## SM 17:1;O2/24:1

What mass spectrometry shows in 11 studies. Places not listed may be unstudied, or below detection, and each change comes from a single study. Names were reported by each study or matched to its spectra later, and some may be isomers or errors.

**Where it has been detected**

• blood plasma (Mus musculus)  3 studies
• whole body (Haemonchus contortus)  1 study
• dried blood spots (Homo sapiens)  1 study
• blood serum (Homo sapiens)  1 study
• dedifferentiated liposarcoma cells (Homo sapiens)  1 study
• blood plasma (Homo sapiens)  1 study
• HT-1080 cells (Homo sapiens)  1 study
• adrenal gland (Mus musculus)  1 study
• ear skin (Mus musculus)  1 study
• liver (Mus musculus)  1 study
• heart (Mus musculus)  1 study
• heart ventricle (Mus musculus)  1 study

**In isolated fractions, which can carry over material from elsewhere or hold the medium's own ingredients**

• skeletal muscle, mitochondria (Homo sapiens)  1 study
• kidney cortex, mitochondria (Rattus norvegicus)  1 study

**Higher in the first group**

• ventricles of 26-week-old female mice | dilated cardiomyopathy vs non-transgenic, both on standard chow | 1.6× (n=8)
• ventricles of 26-week-old male mice | dilated cardiomyopathy vs non-transgenic, both on standard chow | 1.6× (n=7)

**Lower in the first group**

• blood plasma of 26-week-old female mice | alkylglycerol diet vs standard chow, in dilated cardiomyopathy | 1.9× (n=7)
• blood plasma of 26-week-old female mice | alkylglycerol diet vs standard chow, in non-transgenic mice | 2.1× (n=11)
• blood plasma of adult male FVB/NJ mice | streptozotocin-induced diabetes (16 weeks) vs non-diabetic vehicle | 2.6× (n=6)